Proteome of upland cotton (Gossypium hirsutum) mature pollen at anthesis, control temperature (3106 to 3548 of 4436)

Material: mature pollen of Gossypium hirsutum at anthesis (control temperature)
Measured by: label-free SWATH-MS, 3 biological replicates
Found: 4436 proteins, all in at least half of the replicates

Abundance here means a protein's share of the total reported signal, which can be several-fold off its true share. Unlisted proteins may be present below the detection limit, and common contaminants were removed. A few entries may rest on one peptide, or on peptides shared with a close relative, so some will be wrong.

rank	gene or accession	name	share (ppm)
3106	LOC107958851	Omega-amidase, chloroplastic	8.2
3107	LOC107957914	Mitochondrial outer membrane protein porin 2	8.2
3108	LOC107928143	Peptidyl-prolyl cis-trans isomerase	8.2
3109	LOC107933094	Enoyl-CoA delta isomerase 2, peroxisomal	8.2
3110	LOC107915406	Uncharacterized protein LOC107915406	8.2
3111	A0A1U8KVP1		8.2
3112	LOC107928382	Iron-sulfur cluster assembly protein	8.2
3113	LOC107938152	SKP1-like protein	8.2
3114	LOC107905065	GEM-like protein 1	8.2
3115	LOC107954798	4-hydroxy-tetrahydrodipicolinate reductase	8.2
3116	LOC107919533	65-kDa microtubule-associated protein 1-like	8.2
3117	LOC107932461	Transcription factor ABORTED MICROSPORES isoform X2	8.2
3118	cox1	Cytochrome c oxidase subunit 1	8.1
3119	LOC107951232	DExH-box ATP-dependent RNA helicase DExH14 isoform X1	8.1
3120	CHS2	Chalcone synthase	8.1
3121	LOC107894243	Cleavage and polyadenylation specificity factor subunit 3-I	8.1
3122	LOC107892129	Altered inheritance of mitochondria protein 32-like	8.1
3123	LOC107950240	Ras-related protein Rab11C isoform X1	8.1
3124	LOC107927151	Lactoylglutathione lyase	8.1
3125	LOC107899733	Uncharacterized protein	8.1
3126	LTP8	Non-specific lipid-transfer protein	8.1
3127	LOC107933838	Probable nucleolar protein 5-2	8.1
3128	A0A1U8KL64		8
3129	LOC107932879	Golgin candidate 1 isoform X2	8
3130	A0A1U8N3E2		8
3131	LOC107920007	Secretory carrier-associated membrane protein	8
3132	LOC107932513	60S acidic ribosomal protein P2B	8
3133	LOC107914841	Protein disulfide isomerase pTAC5, chloroplastic	8
3134	LOC107949044	mRNA-decapping enzyme-like protein isoform X2	8
3135	LOC107938613	PH and SEC7 domain-containing protein isoform X2	8
3136	A0A1U8N6H4		8
3137	LOC107932304	Coiled-coil domain-containing protein 124	8
3138	LOC107925511	Complex III subunit 9	8
3139	LOC107951411	Aspartyl protease AED3	7.9
3140	LOC107908556	Ras-related protein RABD1-like	7.9
3141	LOC107920226	Methyltransferase	7.9
3142	A0A1U8KIE0		7.9
3143	LOC107928093	DNA-directed RNA polymerase subunit	7.9
3144	LOC107955062	glucan endo-1,3-beta-D-glucosidase	7.9
3145	LOC107916198	Major strawberry allergen Fra a 1-3	7.9
3146	LOC107914398	Uncharacterized protein At5g64816-like	7.9
3147	A0A1U8K6E4		7.9
3148	LOC107931662	UDP-glucose:glycoprotein glucosyltransferase isoform X1	7.9
3149	LOC107913976	3-deoxy-8-phosphooctulonate synthase	7.9
3150	LOC107891631	Acetylornithine aminotransferase, mitochondrial	7.9
3151	LOC107909395	Protein AE7-like 1	7.9
3152	A0A1U8NDY4		7.9
3153	LOC107889086	Protein argonaute 5	7.9
3154	LOC107962802	L-ascorbate peroxidase	7.9
3155	A0A1U8LJS5		7.9
3156	LOC107900569	Transcription factor bHLH91	7.9
3157	LOC107924670	acetyl-CoA C-acyltransferase	7.9
3158	A0A1U8N805		7.9
3159	A0A1U8KLB2		7.9
3160	LOC107953382	Scopoletin glucosyltransferase	7.8
3161	LOC107922467	L-ascorbate peroxidase	7.8
3162	LOC107934903	Cullin-3A	7.8
3163	LOC107914322	Peroxidase	7.8
3164	LOC107917857	Septum site-determining protein minD homolog, chloroplastic	7.8
3165	LOC107915537	6-phosphogluconate dehydrogenase, decarboxylating	7.8
3166	LOC107927827	Trafficking protein particle complex subunit 2-like protein	7.8
3167	LOC107904880	50S ribosomal protein L21, chloroplastic	7.8
3168	A0A1U8ISY3		7.8
3169	LOC107913952	Auxin-repressed 12.5 kDa protein isoform X2	7.8
3170	LOC107891724	Phospholipid-transporting ATPase	7.8
3171	LOC107959505	Flavonol synthase/flavanone 3-hydroxylase isoform X1	7.8
3172	LOC107910889	Histone deacetylase complex subunit SAP18	7.8
3173	LOC107920452	Probable 6-phosphogluconolactonase	7.7
3174	LOC107903965	Uncharacterized protein	7.7
3175	A0A1U8MUY4		7.7
3176	LOC107913134	Salicylic acid-binding protein 2	7.7
3177	psbD	Photosystem II D2 protein	7.7
3178	LOC107943115	Glutamyl-tRNA(Gln) amidotransferase subunit B, chloroplastic/mitochondrial	7.7
3179	LOC107937143	Superoxide dismutase [Cu-Zn]	7.7
3180	LOC107933002	cyclin-dependent kinase	7.7
3181	LOC107933567	Tobamovirus multiplication protein 2A	7.7
3182	LOC107939403	Ubiquitin domain-containing protein DSK2b	7.7
3183	LOC107906321	alpha-glucosidase	7.7
3184	LOC107934682	Protein transport protein Sec61 subunit alpha	7.7
3185	LOC107920764	Small ribosomal subunit protein mS35 mitochondrial conserved domain-containing protein	7.7
3186	LOC107899067	Single-stranded DNA-binding protein, mitochondrial isoform X2	7.7
3187	LOC107935162	Dihydrolipoamide acetyltransferase component of pyruvate dehydrogenase complex	7.7
3188	LOC107923008	Germin-like protein	7.7
3189	A0A1U8PKB0		7.7
3190	LOC107933531	Rhodanese-like domain-containing protein 4, chloroplastic	7.7
3191	LOC107892035	40S ribosomal protein S7	7.7
3192	LOC107892335	DUF7906 domain-containing protein	7.7
3193	LOC107901309	glucan endo-1,3-beta-D-glucosidase	7.7
3194	14-3-3L	14-3-3-like protein	7.7
3195	LOC107955099	Polyadenylate-binding protein 1 isoform X1	7.6
3196	LOC107901940	Probable beta-D-xylosidase 6	7.6
3197	LOC107932538	Microtubule-associated protein RP/EB family member 1C	7.6
3198	A0A1U8PP22		7.6
3199	LOC107920072	Dynamin-related protein 1E	7.6
3200	LOC107908962	Ubiquinol oxidase	7.6
3201	LOC107939204	Reticulon-4-interacting protein 1 homolog, mitochondrial-like	7.6
3202	LOC107912346	Zinc finger BED domain-containing protein DAYSLEEPER isoform X2	7.6
3203	A0A1U8ITB1		7.6
3204	LOC107947121	E3 ubiquitin-protein ligase UBR7	7.6
3205	A0A1U8IY55		7.6
3206	A0A1U8N4Q7		7.6
3207	LOC107918211	Pre-mRNA-processing protein 40C isoform X2	7.6
3208	LOC107942552	Elongation factor 1-delta	7.6
3209	LOC107894192	Dolichyl-diphosphooligosaccharide--protein glycosyltransferase 48 kDa subunit	7.6
3210	A0A1U8JR79		7.6
3211	LOC107887018	Serpin-ZX	7.5
3212	LOC107926847	Cytochrome c oxidase subunit 5C	7.5
3213	LOC107894183	Fatty acid amide hydrolase	7.5
3214	LOC107905809	Alpha-1,4 glucan phosphorylase	7.5
3215	LOC107897068	Malate dehydrogenase	7.5
3216	LOC107948972	Probable uridine nucleosidase 2 isoform X1	7.5
3217	LOC107915027	Mitochondrial import inner membrane translocase subunit Tim21	7.5
3218	LOC107916855	Uncharacterized protein	7.5
3219	LOC107947382	fructose-bisphosphatase	7.5
3220	LOC107957957	Dihydroflavonol 4-reductase	7.5
3221	LOC107947354	BAG family molecular chaperone regulator 7	7.5
3222	LOC107943944	transaldolase	7.5
3223	LOC107932088	2-oxoglutarate-Fe(II) type oxidoreductase hxnY isoform X1	7.5
3224	LOC107946708	Poly(U)-specific endoribonuclease-A	7.5
3225	LOC121203139	Uncharacterized protein isoform X1	7.5
3226	A0A1U8HK36		7.4
3227	LOC107933140	Autophagy-related protein 101	7.4
3228	LOC107918492	Sm-like protein LSM7	7.4
3229	A0A1U8JC11		7.4
3230	LOC107922459	Glyceraldehyde-3-phosphate dehydrogenase	7.4
3231	LOC107904173	Dirigent protein	7.4
3232	A0A1U8JJ06		7.4
3233	LOC107932741	Sulfotransferase	7.4
3234	LOC107915282	Nudix hydrolase 16, mitochondrial isoform X2	7.4
3235	LOC107936094	DNA-directed RNA polymerase subunit	7.4
3236	atpF	ATP synthase subunit b, chloroplastic	7.4
3237	LOC107896228	Aminoacyl tRNA synthase complex-interacting multifunctional protein 1	7.4
3238	LOC107949783	Ras GTPase-activating protein-binding protein 2-like isoform X1	7.4
3239	A0A1U8KUD2		7.4
3240	LOC107925211	Monothiol glutaredoxin-S17	7.4
3241	LOC107888519	DNA replication licensing factor MCM2	7.4
3242	A0A1U8PJK4		7.4
3243	LOC107954336	4-(cytidine 5'-diphospho)-2-C-methyl-D-erythritol kinase	7.4
3244	LOC107945141	DNA-directed RNA polymerases II, IV and V subunit 3	7.4
3245	LOC107911232	Lamin-like protein	7.4
3246	LOC107955218	Uncharacterized protein isoform X5	7.4
3247	LOC107905681	Fumarylacetoacetase	7.4
3248	LOC107945465	Uncharacterized protein isoform X1	7.3
3249	LOC107928653	Glycine cleavage system H protein	7.3
3250	LOC107928928	Squalene synthase	7.3
3251	LOC107951043	alpha-1,2-Mannosidase	7.3
3252	A0A1U8NHL9		7.3
3253	LOC107922526	peptidylprolyl isomerase	7.3
3254	LOC107927581	DNA gyrase subunit A, chloroplastic/mitochondrial	7.3
3255	LOC107940993	Heat shock factor-binding protein isoform X1	7.3
3256	LOC107901140	asparagine--tRNA ligase	7.3
3257	LOC107926742	RNA-binding protein 42	7.3
3258	LOC107950632	carotenoid 9,10-dioxygenase	7.3
3259	LOC107953160	Nuclear speckle splicing regulatory protein 1	7.3
3260	LOC107912018	60S ribosomal protein L9	7.2
3261	LOC107924577	Aspartic proteinase 36	7.2
3262	LOC107939312	GDSL esterase/lipase At5g62930 isoform X2	7.2
3263	LOC107916408	25.3 kDa vesicle transport protein	7.2
3264	LOC107938025	Calnexin homolog	7.2
3265	LOC107953790	Nucleoid-associated protein At4g30620, chloroplastic	7.2
3266	LOC107958155	Probable isoaspartyl peptidase/L-asparaginase 2	7.2
3267	A0A1U8MHT3		7.2
3268	LOC107917830	rRNA 2'-O-methyltransferase fibrillarin 1	7.1
3269	LOC107950438	Polyadenylate-binding protein 2-like	7.1
3270	LOC107888752	Mitochondrial import receptor subunit TOM20	7.1
3271	LOC107910718	BZIP transcription factor 29	7.1
3272	LOC107955394	Chloroplast envelope quinone oxidoreductase homolog	7.1
3273	A0A1U8MXU1		7.1
3274	LOC107891499	Arogenate dehydratase	7.1
3275	A0A1U8K0R4		7.1
3276	A0A1U8N722		7.1
3277	LOC107936093	Cell wall / vacuolar inhibitor of fructosidase 1	7.1
3278	LOC107893941	Zinc finger matrin-type protein 2	7.1
3279	LOC107896446	Annexin	7.1
3280	LOC107945917	Protein SLOW GREEN 1, chloroplastic	7.1
3281	LOC107943456	LOW QUALITY PROTEIN: chloroplast envelope quinone oxidoreductase homolog	7.1
3282	LOC107901515	Mitochondrial import inner membrane translocase subunit TIM17-2	7.1
3283	LOC107937160	Ankyrin-1	7.1
3284	LOC107929630	10 kDa chaperonin 1, chloroplastic	7.1
3285	A0A1U8M937		7.1
3286	LOC107920885	cAMP-regulated phosphoprotein 19-related protein	7
3287	LOC107958198	protein-disulfide reductase	7
3288	LOC107914279	D-2-hydroxyglutarate dehydrogenase	7
3289	LOC107893361	Thiol protease aleurain	7
3290	LOC107950337	Rhomboid-like protein 20 isoform X1	7
3291	LOC107927491	Probable transcription factor PosF21	7
3292	LOC107918341	Ras-related protein RABA1f	7
3293	LOC107963915	Lactoylglutathione lyase	7
3294	LOC107936145	Pre-mRNA-processing factor 19	7
3295	LOC107959555	IST1 homolog	7
3296	LOC107923952	Actin-related protein 2/3 complex subunit 5	7
3297	LOC107930242	Protein ASPARTIC PROTEASE IN GUARD CELL 1	6.9
3298	LOC107916281	Transcription factor RF2b	6.9
3299	LOC107935878	DNA-binding protein DDB_G0278111 isoform X3	6.9
3300	LOC107951724	Haloacid dehalogenase-like hydrolase domain-containing protein At4g39970	6.9
3301	LOC107959621	3-methyl-2-oxobutanoate dehydrogenase (2-methylpropanoyl-transferring)	6.9
3302	LOC107899259	Protein MODIFIER OF SNC1 11-like isoform X1	6.9
3303	LOC107940531	Malate dehydrogenase	6.9
3304	LOC107891097	UDP-glucose:glycoprotein glucosyltransferase	6.9
3305	LOC107949128	Uncharacterized protein	6.9
3306	LOC107949073	50S ribosomal protein L12, chloroplastic	6.9
3307	LOC107961923	Protein ILITYHIA	6.9
3308	LOC107928365	Bifunctional aspartokinase/homoserine dehydrogenase 2, chloroplastic	6.9
3309	LOC107946587	Protein-L-isoaspartate O-methyltransferase	6.9
3310	LOC107929117	DUF7081 domain-containing protein	6.9
3311	LOC107894773	ribose-5-phosphate isomerase	6.9
3312	LOC107918213	MLP-like protein 43	6.9
3313	LOC107927325	Acetolactate synthase small subunit 2, chloroplastic	6.9
3314	A0A1U8JL19		6.9
3315	LOC107900776	Cytochrome c oxidase subunit 6b-1 isoform X1	6.9
3316	LOC107935461	Syntaxin-81 isoform X1	6.9
3317	LOC107945119	L-galactose dehydrogenase	6.9
3318	A0A1U8JFL1		6.9
3319	A0A1U8LDN3		6.9
3320	LOC107945045	Eukaryotic translation initiation factor 4B3	6.9
3321	A0A1U8PTY1		6.8
3322	PME31	Pectinesterase	6.8
3323	A0A1U8HQ47		6.8
3324	LOC107961862	Coiled-coil domain-containing protein SCD2 isoform X1	6.8
3325	LOC107898564	phenylalanine--tRNA ligase	6.8
3326	LOC107957472	adenylate kinase	6.8
3327	LOC107939107	NADH kinase	6.8
3328	LOC107886997	methylmalonate-semialdehyde dehydrogenase (CoA acylating)	6.8
3329	LOC107920537	Nuclear transport factor 2	6.8
3330	LOC107892077	Uncharacterized protein isoform X10	6.8
3331	LOC107887968	Protein AGENET DOMAIN (AGD)-CONTAINING P1	6.8
3332	LOC107898358	Uncharacterized protein isoform X2	6.8
3333	LOC107948232	poly(A)-specific ribonuclease	6.8
3334	LOC107929397	Splicing factor 3B subunit 1-like	6.8
3335	LOC107924264	Tubulin gamma chain	6.8
3336	LOC107949172	Uncharacterized isomerase BH0283	6.7
3337	LOC107950764	Acyl carrier protein	6.7
3338	LOC107926808	Uncharacterized protein	6.7
3339	A0A1U8MA20		6.7
3340	LOC107905417	Deoxyuridine 5'-triphosphate nucleotidohydrolase	6.7
3341	LOC107957255	Digalactosyldiacylglycerol synthase 2, chloroplastic	6.7
3342	LOC107921119	Probable plastid-lipid-associated protein 4, chloroplastic	6.7
3343	LOC107932874	Complex III subunit II	6.7
3344	LOC107932743	Sulfotransferase	6.7
3345	LOC107935042	CBS domain-containing protein CBSX2, chloroplastic	6.7
3346	LOC107895982	Proteasome subunit alpha type	6.7
3347	LOC107952215	Histone H2A	6.7
3348	LOC107949697	Histone deacetylase	6.7
3349	LOC107920789	DNA replication licensing factor MCM4	6.7
3350	LOC107923386	Ras-related protein RABD2a	6.7
3351	A0A1U8JKL0		6.7
3352	A0A1U8PIG6		6.7
3353	LOC107942735	Sm protein F	6.6
3354	LOC107929572	6-phosphogluconolactonase	6.6
3355	LOC107944618	Calcineurin B-like protein	6.6
3356	LOC107942918	26S proteasome non-ATPase regulatory subunit 1 homolog	6.6
3357	LOC107898636	Kinesin-like protein KIN-14B isoform X2	6.6
3358	LOC107960407	Outer envelope pore protein 24A, chloroplastic	6.6
3359	LOC107957801	GEM-like protein 1	6.6
3360	LOC107915830	TPR repeat-containing thioredoxin TTL1	6.6
3361	LOC107918951	RING-type E3 ubiquitin transferase	6.6
3362	LOC107960377	Biotin carboxyl carrier protein of acetyl-CoA carboxylase	6.6
3363	LOC107961526	Transcriptional corepressor LEUNIG_HOMOLOG isoform X1	6.6
3364	LOC107957322	UPF0613 protein PB24D3.06c	6.6
3365	LOC107910072	Phosphoribosylglycinamide formyltransferase, chloroplastic	6.5
3366	LOC107890826	Cysteine and histidine-rich domain-containing protein RAR1	6.5
3367	LOC107903449	Dirigent protein	6.5
3368	LOC107958786	12-oxophytodienoate reductase 3	6.5
3369	LOC107945300	50S ribosomal protein L25	6.5
3370	LOC107938344	TIP41-like protein	6.5
3371	LOC107945813	Protein CHAPERONE-LIKE PROTEIN OF POR1, chloroplastic isoform X1	6.5
3372	AOC3	allene-oxide cyclase	6.5
3373	LOC107912843	La-related protein 1C	6.5
3374	LOC107928401	Elongation factor 1-gamma	6.5
3375	LOC107946711	ATP synthase subunit delta', mitochondrial	6.5
3376	LOC107937941	Centromere protein O isoform X1	6.5
3377	A0A2S1TJH9	TGACG motif-binding factor 9.1	6.5
3378	LOC107954479	pyridoxal 5'-phosphate synthase	6.5
3379	LOC107957634	Cytochrome c	6.5
3380	LOC107915088	Major pollen allergen Bet v 1-E	6.5
3381	LOC107948426	DNA polymerase delta small subunit	6.5
3382	LOC107936906	GDP-mannose 3,5-epimerase 2	6.5
3383	LOC107924119	DJ-1 protein homolog E-like	6.4
3384	LOC107889656	Oxysterol-binding protein-related protein 3A	6.4
3385	A0A1U8P3R3		6.4
3386	LOC107926738	GPI-anchor transamidase isoform X2	6.4
3387	LOC107905356	Histone deacetylase HDT3 isoform X4	6.4
3388	LOC107908662	Glycine-rich protein 2	6.4
3389	LOC107962708	Profilin	6.4
3390	LOC107912041	aminobutyraldehyde dehydrogenase	6.4
3391	A0A1U8IPH7		6.4
3392	CPR2	NADPH--cytochrome P450 reductase	6.4
3393	A0A1U8NKX4		6.4
3394	LOC107906784	Golgin subfamily A member 4 isoform X2	6.4
3395	ADF4	Actin depolymerizing factor 4	6.4
3396	LOC107957078	Glutamine synthetase	6.4
3397	LOC107931375	Nucleoside diphosphate kinase	6.4
3398	LOC107891564	26S proteasome non-ATPase regulatory subunit 7 homolog A	6.4
3399	LOC107925364	Partner of Y14 and mago	6.4
3400	LOC107930365	dynamin GTPase	6.4
3401	LOC107939037	Importin subunit alpha	6.4
3402	LOC107924521	Glutaminyl-peptide cyclotransferase isoform X1	6.4
3403	LOC107945246	Beta-catenin-like protein 1	6.4
3404	LOC107926231	glucose-6-phosphate 1-epimerase	6.3
3405	LOC107915761	Outer envelope protein 61-like	6.3
3406	LOC107929076	Small ribosomal subunit protein eS1	6.3
3407	LOC107925138	Sm protein B	6.3
3408	LOC107957864	Large ribosomal subunit protein mL53	6.3
3409	LOC107955141	Uncharacterized protein At2g39795, mitochondrial	6.3
3410	LOC107953509	Chlorophyll a-b binding protein, chloroplastic	6.3
3411	LOC107906062	25.3 kDa vesicle transport protein isoform X1	6.3
3412	LOC107929398	GTP-binding protein YPTM2	6.3
3413	LOC107888621	Binding partner of ACD11 1-like isoform X2	6.3
3414	LOC107899319	Hsp70 nucleotide exchange factor fes1	6.3
3415	LOC107911856	Nucleolin	6.3
3416	A0A1U8PD27		6.3
3417	LOC107950372	4-alpha-glucanotransferase	6.3
3418	LOC107914190	glutathione transferase	6.3
3419	LOC107909070	26S proteasome non-ATPase regulatory subunit 8 homolog A	6.3
3420	LOC107925641	ubiquitinyl hydrolase 1	6.3
3421	A8W7W1	Peroxidase	6.3
3422	LOC107905529	Protein FREE1	6.3
3423	LOC107903322	non-specific serine/threonine protein kinase	6.3
3424	LOC107918069	MFP1 attachment factor 1	6.3
3425	LOC107906351	Glutamyl-tRNA reductase-binding protein, chloroplastic isoform X1	6.3
3426	HSP90a	Heat shock protein 90a	6.3
3427	LOC107959523	E3 ubiquitin-protein ligase RNF170	6.2
3428	LOC107942765	Coiled-coil domain-containing protein 12	6.2
3429	LOC107941414	FGGY carbohydrate kinase domain-containing protein	6.2
3430	LOC107936009	4-coumarate--CoA ligase-like 7	6.2
3431	LOC107916207	ATP citrate synthase	6.2
3432	LOC107942073	E3 ubiquitin-protein ligase CSU1	6.2
3433	LOC107948575	Gamma-tubulin complex component 3	6.2
3434	LOC107939888	Light-harvesting complex-like protein 3 isotype 2, chloroplastic	6.2
3435	LOC107938515	Cytochrome c	6.2
3436	LOC107925151	YTH domain-containing family protein	6.2
3437	A0A1U8K7A1		6.2
3438	LOC107934406	Glutathione peroxidase	6.2
3439	LOC107910611	CREG-like beta-barrel domain-containing protein	6.2
3440	A0A1U8IWK0		6.2
3441	LOC107940949	D-glycerate 3-kinase, chloroplastic	6.2
3442	LOC107908741	Splicing factor 3A subunit 2	6.2
3443	LOC107917808	Aspartic proteinase isoform X1	6.2
3444	LOC107922811	Peptidyl-prolyl cis-trans isomerase	6.2
3445	LOC107929677	Carboxypeptidase	6.1
3446	LOC107922286	PsbP domain-containing protein 3, chloroplastic	6.1
3447	LOC107893464	CHD3-type chromatin-remodeling factor PICKLE isoform X3	6.1
3448	LOC107939038	Far upstream element-binding protein 2	6.1
3449	A0A1U8I902		6.1
3450	LOC107915056	Probable alpha,alpha-trehalose-phosphate synthase [UDP-forming] 11	6.1
3451	LOC107937805	Protein STRICTOSIDINE SYNTHASE-LIKE 5	6.1
3452	LOC107907241	Probable inactive receptor kinase At2g26730	6.1
3453	A0A1U8KAU2		6.1
3454	GT1	Trihelix transcription factor	6.1
3455	LOC107898918	Peroxidase	6.1
3456	LOC107951927	Protein MODIFIED TRANSPORT TO THE VACUOLE 1	6.1
3457	LOC107958779	Stress-response A/B barrel domain-containing protein UP3 isoform X3	6.1
3458	LOC121218583	Heat shock 70 kDa protein 4	6.1
3459	LOC107891758	Splicing factor SF3a60 homolog	6.1
3460	LOC107906191	L-ascorbate peroxidase	6.1
3461	LOC107924177	Heat shock factor-binding protein	6.1
3462	LOC107898021	DNA polymerase alpha subunit B	6.1
3463	LOC107912809	Uncharacterized protein	6.1
3464	LOC107957631	Protein MOS2	6
3465	LOC107962732	SNW/SKI-interacting protein A	6
3466	LOC107935483	Nascent polypeptide-associated complex subunit alpha-like protein 1	6
3467	LOC107893660	Small ribosomal subunit protein mS29	6
3468	LOC107904382	Protein farnesyltransferase/geranylgeranyltransferase type-1 subunit alpha	6
3469	LOC107911892	Cytochrome P450 family protein	6
3470	LTP3L	Non-specific lipid-transfer protein	6
3471	LOC107886792	Nicotianamine aminotransferase 1	6
3472	LOC107939473	Splicing factor 3B subunit 6-like protein	6
3473	LOC107916254	Flap endonuclease 1	6
3474	LOC107945247	SUPPRESSOR OF ABI3-5 isoform X4	6
3475	LOC107947063	monodehydroascorbate reductase (NADH)	6
3476	LOC107894008	Damage-control phosphatase At2g17340 isoform X3	6
3477	LOC107921814	LOW QUALITY PROTEIN: acetyl-CoA carboxylase 1	6
3478	LOC107905861	GBF-interacting protein 1 N-terminal domain-containing protein	5.9
3479	A0A1U8JB06		5.9
3480	A0A1U8LWC7		5.9
3481	LOC107928335	Nascent polypeptide-associated complex subunit beta	5.9
3482	LOC107891731	alpha,alpha-trehalose-phosphate synthase (UDP-forming)	5.9
3483	LOC107904866	SH3 domain-containing protein 1	5.9
3484	LOC107938391	Transcription initiation factor TFIID subunit 7 isoform X2	5.9
3485	LOC107906595	Neutral ceramidase	5.9
3486	LOC107904172	Dirigent protein	5.9
3487	LOC107951019	GDSL esterase/lipase At1g29670	5.9
3488	LOC107934541	Tropinone reductase homolog At5g06060	5.9
3489	LOC107916863	Transmembrane protein 33 homolog	5.9
3490	LOC107934109	EKC/KEOPS complex subunit Tprkb	5.9
3491	LOC107937312	Serine-aspartate repeat-containing protein F	5.9
3492	LOC107923920	Uncharacterized protein isoform X2	5.9
3493	LOC107925923	hydroxymethylglutaryl-CoA lyase	5.9
3494	LOC107897900	PI-PLC X domain-containing protein At5g67130 isoform X1	5.9
3495	LOC107940452	Flavonol synthase/flavanone 3-hydroxylase	5.9
3496	A0A1U8N2I6		5.9
3497	LOC107918454	Chalcone-flavonone isomerase family protein	5.8
3498	LOC107920765	TraB domain-containing protein	5.8
3499	LOC107962740	Sugar transport protein 14	5.8
3500	LOC107948915	NADPH-dependent aldo-keto reductase, chloroplastic	5.8
3501	LOC107961992	ATP synthase gamma chain, chloroplastic	5.8
3502	LOC107957409	Splicing factor U2af large subunit	5.8
3503	LOC107954857	2-oxoglutarate-dependent dioxygenase DAO	5.8
3504	LOC107891772	Syntaxin-61 isoform X1	5.8
3505	LOC107929560	Phosphatidylserine decarboxylase proenzyme 2	5.8
3506	LOC107957621	Large proline-rich protein BAG6 isoform X1	5.8
3507	LOC107922565	Transcription initiation factor TFIID subunit 15	5.8
3508	LOC107957961	50S ribosomal protein L31	5.8
3509	LOC107933661	1-deoxy-D-xylulose-5-phosphate reductoisomerase	5.8
3510	LOC107908893	Polyadenylate-binding protein	5.8
3511	LOC107949134	Copper-transporting ATPase PAA1, chloroplastic	5.8
3512	LOC107953543	Uncharacterized protein isoform X1	5.8
3513	LOC107930453	60S acidic ribosomal protein P1	5.8
3514	LOC107936631	fructokinase	5.8
3515	LOC107953604	4a-hydroxytetrahydrobiopterin dehydratase	5.8
3516	rpl14	Large ribosomal subunit protein uL14c	5.8
3517	A0A1U8L5T7		5.8
3518	LOC107958724	Cell wall hydroxyproline-rich glycoprotein	5.8
3519	LOC107893309	Phosphotransferase	5.8
3520	LOC107925449	Tunicamycin induced 1	5.8
3521	LOC107926760	AT-hook motif nuclear-localized protein	5.8
3522	LOC107920589	Ubiquitin receptor RAD23	5.8
3523	LOC107926587	Agmatine deiminase isoform X1	5.8
3524	A0A1U8MRN1		5.8
3525	LOC107945902	Cytochrome b5	5.7
3526	A0A1U8LQ20		5.7
3527	A0A1U8JAP2		5.7
3528	LOC107912149	(+)-cis,trans-nepetalactol synthase NEPS2	5.7
3529	A0A2U7S5E3	non-specific serine/threonine protein kinase	5.7
3530	LOC107954750	indole-3-glycerol-phosphate synthase	5.7
3531	LOC107916295	5-formyltetrahydrofolate cyclo-ligase	5.7
3532	LOC107898600	Cytochrome P450 71D10	5.7
3533	LOC107897074	Vacuolar-processing enzyme	5.7
3534	LOC107937000	Squalene synthase	5.7
3535	A0A1U8L8P2		5.7
3536	LOC107899588	Protein TIC 56, chloroplastic	5.7
3537	LOC107931297	Amine oxidase	5.6
3538	LOC107893401	Histone deacetylase 2 isoform X1	5.6
3539	LOC107891560	Ran-binding protein 1 homolog b	5.6
3540	LOC107945204	30-kDa cleavage and polyadenylation specificity factor 30 isoform X1	5.6
3541	LOC107905599	Cysteine proteinase RD21A	5.6
3542	LOC107949212	Prolyl endopeptidase	5.6
3543	LOC107941442	Chaperone protein ClpB1	5.6
3544	A0A1U8LDG1		5.6
3545	LOC107905795	PHD finger protein ALFIN-LIKE	5.6
3546	LOC107891005	Uncharacterized protein isoform X1	5.6
3547	COMT2	Caffeic acid 3-O-methyltransferase	5.6
3548	LOC107929938	Dephospho-CoA kinase	5.6